MAP2K3, Dual specificity mitogen-activated protein kinase kinase 3, Homo sapiens (entries 1 to 219 of 658)

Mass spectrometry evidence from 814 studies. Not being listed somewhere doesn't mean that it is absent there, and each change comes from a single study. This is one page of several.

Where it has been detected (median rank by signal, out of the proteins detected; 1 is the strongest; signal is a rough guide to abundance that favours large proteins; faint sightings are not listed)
vertebra bone marrow [no. 270 of 5400 (1 study)]
reticulocytes [no. 130 of 1200 (1 study)]
bone marrow reticulocytes [no. 170 of 1700 (1 study)]
pelvis bone marrow [no. 420 of 5500 (1 study)]
blood [no. 300 of 2000 (2 studies, 230 to 370)]
UM-UC-3 cells [no. 590 of 5200 (1 study)]
pelvis [no. 610 of 5400 (1 study)]
B-ALL cells [no. 360 of 1800 (1 study)]
MDA-MB-231-LM2 cells [no. 680 of 5600 (1 study)]
KM12L4a cells [no. 720 of 5600 (1 study)]
vertebra [no. 770 of 5700 (1 study)]
KM12C cells [no. 850 of 6800 (1 study)]
BJ fibroblasts [no. 520 of 2500 (1 study)]
skull bone marrow [no. 710 of 4300 (1 study)]
fibroblasts (Homo sapiens with Murine respirovirus) [no. 970 of 7300 (1 study)]
KM12SM cells [no. 980 of 6700 (1 study)]
osteoblasts [no. 1000 of 7100 (1 study)]
tumor pericytes [no. 930 of 5600 (1 study)]
urothelial cells [no. 1100 of 7500 (1 study)]
blood neutrophils [no. 780 of 3500 (10 studies, middle half 700 to 970)]
neutrophils [no. 730 of 3100 (4 studies, 570 to 1100)]
urothelial cells (Homo sapiens with BK polyomavirus) [no. 1200 of 7500 (1 study)]
RKO cells [no. 980 of 5200 (9 studies, middle half 920 to 1500)]
B cells [no. 740 of 2900 (3 studies, 440 to 1800)]
nasal mucosa [no. 870 of 4000 (1 study)]
AC16 cells (Homo sapiens with Severe acute respiratory syndrome coronavirus 2) [no. 920 of 4400 (1 study)]
leukemic stem/progenitor cells [no. 1200 of 7800 (1 study)]
intermediate monocytes [no. 900 of 4100 (1 study)]
NCI-H23 cells [no. 1000 of 5400 (2 studies, 890 to 1200)]
GP2d cells [no. 1100 of 6200 (1 study)]
1321N1 cells [no. 1500 of 11000 (1 study)]
anterior lens capsule [no. 1100 of 5500 (1 study)]
H1299 cells [no. 1300 of 7300 (3 studies, 840 to 1400)]
MFM223 and MDA-MB-231 cells [no. 1300 of 6900 (1 study)]
foreskin fibroblasts [no. 1300 of 7200 (1 study)]
sputum [no. 790 of 2600 (1 study)]
SK-BR-3 cells [no. 1200 of 5600 (1 study)]
hESC-derived organoids [no. 1300 of 7200 (1 study)]
KMS-34 cells [no. 1100 of 4700 (1 study)]
skull [no. 1100 of 4200 (2 studies, 740 to 1400)]
CD4+CCR6+ T cells [no. 1200 of 5000 (1 study)]
peripheral blood mononuclear cells [no. 1300 of 5900 (5 studies, 1300 to 1500)]
SK-MEL-2 cells [no. 1400 of 6600 (1 study)]
organotypic epidermis [no. 1400 of 6700 (1 study)]
GSC456 glioblastoma stem cells [no. 1400 of 7000 (1 study)]
IMR-90 cells [no. 1500 of 7500 (1 study)]
SIG-M5 cells [no. 1400 of 5800 (1 study)]
osteosarcoma cells [no. 1500 of 7100 (1 study)]
EBC-1 cells [no. 1500 of 7100 (1 study)]
Calu-3 cells (Homo sapiens with Severe acute respiratory syndrome coronavirus 2) [no. 1600 of 7400 (4 studies, 450 to 2200)]
naive B cells [no. 1000 of 3300 (2 studies, 810 to 1300)]
MRC-5 cells (Homo sapiens with Simian adenovirus Y25 with Severe acute respiratory syndrome coronavirus 2) [no. 1400 of 5900 (1 study)]
renal proximal tubular epithelial cells [no. 1600 of 7500 (1 study)]
cardiac organoids [no. 1500 of 6600 (1 study)]
LM2 cells [no. 1600 of 7400 (1 study)]
WI-38 cells [no. 920 of 2500 (1 study)]
mobilized peripheral blood CD34+ cells [no. 1700 of 8300 (1 study)]
monocytes (Homo sapiens with Zika virus) [no. 990 of 2800 (1 study)]
imBMEP-A cells [no. 1100 of 3500 (1 study)]
bone marrow plasma cells [no. 1400 of 5900 (1 study)]
renal proximal tubular epithelial cells (Homo sapiens with BK polyomavirus) [no. 1600 of 7500 (1 study)]
soleus muscle [no. 1300 of 4700 (2 studies, 800 to 1800)]
MCF10A cells [no. 1600 of 7200 (5 studies, 730 to 3400)]
hCMEC/D3 cells [no. 1400 of 5500 (2 studies, 1200 to 1600)]
urothelial tumoroids [no. 1200 of 3800 (1 study)]
NCI-H929 cells [no. 1800 of 8500 (1 study)]
BxPC-3 cells [no. 1100 of 3400 (2 studies)]
BJ-5ta cells [no. 1600 of 6400 (1 study)]
giant cell tumor of bone cells [no. 1600 of 7000 (1 study)]
Patu-T cells [no. 1000 of 2800 (1 study)]
AML blasts [no. 1500 of 5800 (2 studies, 1200 to 1800)]
OPM-2 cells [no. 1800 of 8100 (1 study)]
cultured breast cell line [no. 1700 of 6900 (1 study)]
red blood cells [no. 580 of 840 (1 study)]
MUTZ-3 cells [no. 1300 of 4200 (1 study)]
bronchoalveolar lavage fluid [no. 1400 of 4600 (1 study)]
Ramos cells [no. 1500 of 5500 (4 studies, 1100 to 1500)]
jejunal enteroids [no. 1600 of 6700 (1 study)]
CD4+ CAR-T cells [no. 1400 of 5100 (1 study)]
T-ALL cells [no. 1800 of 7500 (1 study)]
skin organoid epidermis [no. 1700 of 7100 (1 study)]
CD4+ T cells [no. 1800 of 7700 (3 studies, 1600 to 4300)]
SK-MEL-28 cells [no. 2200 of 11000 (1 study)]
triple-negative breast cancer cells [no. 990 of 2300 (1 study)]
MRC-5 cells [no. 1400 of 4700 (2 studies, 1400 to 1500)]
LS180 cells [no. 2200 of 11000 (1 study)]
cervical squamous cell carcinoma cells [no. 1700 of 6300 (1 study)]
SK-N-SH cells (Homo sapiens with Severe acute respiratory syndrome coronavirus 2) [no. 1400 of 4600 (1 study)]
JJN-3 cells [no. 2000 of 8400 (1 study)]
skeletal muscle [no. 1100 of 2600 (12 studies, middle half 990 to 1600)]
skin fibroblasts [no. 1400 of 4100 (9 studies, middle half 1300 to 2000)]
HFFF-TERT fibroblasts (Homo sapiens with Vaccinia virus) [no. 1800 of 6900 (2 studies, 1600 to 2000)]
CD8+ T cells [no. 1100 of 2500 (2 studies, 900 to 1200)]
LS1034 cells [no. 1900 of 7900 (1 study)]
HFFF2 cells [no. 1800 of 6700 (1 study)]
gingival fibroblasts (Homo sapiens with Human alphaherpesvirus 1) [no. 1600 of 5200 (1 study)]
HFFF-TERT fibroblasts [no. 1800 of 6900 (2 studies, 1700 to 1900)]
coronary artery smooth muscle cells [no. 1400 of 4000 (1 study)]
WPMY-1 cells [no. 1200 of 3100 (1 study)]
limbal epithelial stem cells [no. 1400 of 4100 (1 study)]
TIG-3 cells [no. 1800 of 6700 (1 study)]
hTERT RPE-1 cells [no. 1900 of 7800 (2 studies, 1100 to 2800)]
platelets [no. 1300 of 3500 (5 studies, 860 to 2000)]
OE19 cells [no. 1300 of 3200 (1 study)]
embryoid bodies [no. 1900 of 7200 (1 study)]
KM12 cells [no. 1600 of 5500 (2 studies, 1600 to 1700)]
HUVEC-CS cells [no. 1700 of 5900 (1 study)]
NCI-H1568 cells [no. 1900 of 7200 (1 study)]
urothelial tumor cells [no. 1400 of 3700 (1 study)]
pancreas [no. 1800 of 6200 (3 studies, 1700 to 2500)]
LNCaP AI cells [no. 1800 of 6700 (1 study)]
A549 cells (Homo sapiens with Human adenovirus C serotype 5) [no. 1700 of 5600 (1 study)]
HEL92.1.7 cells [no. 1700 of 5800 (1 study)]
A549 cells (Homo sapiens with Simian adenovirus Y25 with Severe acute respiratory syndrome coronavirus 2) [no. 1800 of 6400 (1 study)]
MDA-MB-468 cells [no. 1900 of 6700 (3 studies, 1200 to 3400)]
T cells [no. 1400 of 3900 (6 studies, 1300 to 2500)]
patient-derived tumoroids [no. 1900 of 6600 (1 study)]
HL-60 cells [no. 1800 of 5800 (2 studies, 1600 to 1900)]
HCCLM3 cells [no. 1800 of 5800 (1 study)]
urinary bladder [no. 1600 of 4600 (1 study)]
NALM-6 cells [no. 2100 of 8100 (1 study)]
HFF-1 cells (Homo sapiens with Monkeypox virus) [no. 1300 of 3000 (1 study)]
retinal pigment epithelium [no. 2000 of 7100 (1 study)]
melanoma [no. 2000 of 7400 (2 studies, 1500 to 2500)]
CD3+ T cells [no. 1300 of 3100 (1 study)]
SKM-1 cells [no. 1800 of 6000 (1 study)]
AC16 cells [no. 1900 of 6500 (2 studies, 1600 to 2200)]
KCNR cells [no. 2200 of 8700 (1 study)]
NB4 cells [no. 1700 of 4900 (2 studies, 1400 to 1900)]
low-grade serous ovarian cancer cells [no. 1400 of 3400 (1 study)]
dermal fibroblasts [no. 1800 of 5700 (8 studies, middle half 1400 to 2200)]
hematopoietic stem cells [no. 1400 of 3500 (1 study)]
HK-2 cells (Homo sapiens with Severe acute respiratory syndrome coronavirus 2) [no. 1600 of 4300 (1 study)]
bone marrow mesenchymal stromal cells [no. 1800 of 5800 (1 study)]
SW1463 cells [no. 2300 of 8600 (1 study)]
SCC61 cells [no. 1400 of 3300 (1 study)]
AsPC-1 cells [no. 1500 of 4000 (3 studies, 1500 to 1700)]
colorectal cancer organoids [no. 1900 of 6200 (3 studies, 1900 to 2800)]
monocytes [no. 1300 of 2900 (4 studies, 910 to 1800)]
thrombus [no. 1200 of 2300 (1 study)]
PLB-985 cells [no. 1900 of 5900 (1 study)]
HFFF2 cells (Homo sapiens with Human betaherpesvirus 5) [no. 2100 of 6800 (1 study)]
CHP-212 cells [no. 1100 of 1900 (1 study)]
RC-K8 cells [no. 2200 of 7800 (1 study)]
glioblastoma stem cells [no. 1500 of 3400 (1 study)]
NCI-H292 cells [no. 1900 of 6000 (1 study)]
WM239A cells [no. 2100 of 7200 (1 study)]
HT-29 cells [no. 2200 of 7500 (5 studies, 1400 to 3100)]
SW1990 cells [no. 2100 of 7000 (1 study)]
SW480 cells [no. 2100 of 6900 (7 studies, 1200 to 3100)]
AGS cells [no. 1900 of 5300 (3 studies, 1700 to 2700)]
LNCaP cells [no. 2000 of 6300 (5 studies, 1700 to 2800)]
kidney tubules [no. 1800 of 5000 (1 study)]
skin [no. 1800 of 5000 (4 studies, 1600 to 3400)]
H441 cells [no. 2300 of 7700 (2 studies, 1700 to 2800)]
chronic lymphocytic leukemia cells [no. 1600 of 3800 (3 studies, 1500 to 1700)]
blood platelets [no. 1100 of 1900 (3 studies, 1100 to 1200)]
HFFF-TERT fibroblasts (Homo sapiens with Human betaherpesvirus 5) [no. 2200 of 7000 (2 studies, 2000 to 2300)]
myotubes [no. 1500 of 3500 (2 studies, 1400 to 1600)]
RT-112 cells [no. 1300 of 2600 (1 study)]
mammary epithelial and breast cancer cell lines [no. 1700 of 4300 (1 study)]
NCI-H1650 cells [no. 1500 of 3300 (1 study)]
RPE1 cells [no. 1700 of 4300 (2 studies, 1400 to 2000)]
bone marrow stromal cells [no. 1000 of 1600 (1 study)]
NCI-H1975 cells [no. 2300 of 7900 (1 study)]
Panc 10.05 cells [no. 1900 of 5500 (1 study)]
low-density neutrophils [no. 1500 of 3200 (1 study)]
SD-1 cells [no. 2000 of 5700 (1 study)]
iPSC-derived macrophages [no. 2100 of 6400 (2 studies)]
primary hepatocytes [no. 1900 of 5400 (2 studies, 1800 to 2100)]
Merkel cell carcinoma xenograft tumor (Homo sapiens with Mus musculus) [no. 2700 of 11000 (1 study)]
colon organoids [no. 2300 of 7500 (1 study)]
RS4;11 cells [no. 2000 of 5800 (1 study)]
LP-1 cells [no. 2400 of 8100 (1 study)]
AML cells [no. 2100 of 6000 (3 studies, 1900 to 3200)]
MDA-MB-231 cells [no. 2000 of 5600 (24 studies, middle half 1400 to 2600)]
SW620 cells [no. 2200 of 6700 (4 studies, 1400 to 2500)]
THP-1 macrophages (Homo sapiens with Vaccinia virus) [no. 2300 of 7200 (1 study)]
QBI-293 cells [no. 2200 of 7000 (1 study)]
jejunal mucosa [no. 2100 of 6400 (1 study)]
colon goblet cells [no. 2200 of 6800 (1 study)]
HepG2 cells [no. 2200 of 7000 (16 studies, middle half 2100 to 2700)]
femoral artery [no. 1600 of 3600 (1 study)]
lymphoma cell lines [no. 2600 of 9100 (1 study)]
SW48 cells [no. 1600 of 3400 (1 study)]
Panc-1 cells [no. 2200 of 6600 (5 studies, 1300 to 2400)]
WM-266-4 cells [no. 1300 of 2500 (1 study)]
conventional CD4+ T cells [no. 1500 of 3000 (1 study)]
MM.1S cells [no. 2000 of 5600 (8 studies, middle half 1800 to 2500)]
kidney tubular epithelial cells [no. 2600 of 9200 (1 study)]
Ishikawa cells [no. 2000 of 5400 (2 studies, 1600 to 2400)]
thymus [no. 1500 of 3100 (1 study)]
head and neck squamous cell carcinoma tumor [no. 2600 of 9200 (1 study)]
bone marrow mesenchymal stem cells [no. 2000 of 5500 (2 studies)]
colorectal tumor [no. 2300 of 7000 (2 studies, 2000 to 2600)]
left atrium [no. 2000 of 5300 (1 study)]
Calu-3 cells [no. 2400 of 7400 (2 studies, 1700 to 3000)]
regulatory T cells [no. 1500 of 3100 (1 study)]
prostate cancer organoids [no. 2300 of 7100 (1 study)]
HFF-1 cells [no. 1900 of 4700 (4 studies, 1400 to 3300)]
memory T cells [no. 2000 of 5500 (1 study)]
colorectal adenoma [no. 2000 of 5200 (2 studies, 1800 to 2200)]
HFFF-TERT fibroblasts (Homo sapiens with human cytomegalovirus) [no. 2100 of 5800 (1 study)]
HCT116 cells [no. 2100 of 5700 (28 studies, middle half 1900 to 2300)]
ovarian clear cell carcinoma cells [no. 2200 of 6100 (1 study)]
intrahepatic cholangiocarcinoma cell lines [no. 1400 of 2700 (1 study)]
MIA PaCa-2 cells [no. 2100 of 5600 (8 studies, middle half 1700 to 2600)]
synovial fibroblasts [no. 2100 of 6000 (1 study)]
OCI-Ly1 cells [no. 2500 of 7900 (1 study)]
A549 cells (Homo sapiens with Severe acute respiratory syndrome coronavirus 2) [no. 2200 of 6000 (2 studies, 1600 to 2700)]
CD8+ CAR-T cells [no. 2200 of 6400 (1 study)]
meninges [no. 1600 of 3100 (1 study)]
SiHa cells (Homo sapiens with Human papillomavirus type 16) [no. 1800 of 3900 (1 study)]
PSN1 cells [no. 2600 of 8900 (1 study)]
A549-ACE2 cells (Homo sapiens with Severe acute respiratory syndrome-related coronavirus) [no. 2100 of 5700 (1 study)]
cholangiocytes [no. 2400 of 7500 (1 study)]
OECM-1 cells [no. 2300 of 6700 (1 study)]
metastatic pancreatic ductal adenocarcinoma tumor [no. 2400 of 7000 (1 study)]
SK-HEP-1 cells [no. 1700 of 3600 (1 study)]